Neurospora crassa Ubiquitin carboxyl-terminal hydrolase (NCU05777)

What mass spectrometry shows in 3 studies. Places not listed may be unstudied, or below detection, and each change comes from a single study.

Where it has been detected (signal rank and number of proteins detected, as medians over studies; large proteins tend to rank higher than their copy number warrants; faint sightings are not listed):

- mycelium: rank 340 of 3600 (1 study)
- conidia: rank 350 of 3600 (1 study)
- cultured cells: rank 760 of 3200 (2 studies, 660 to 860)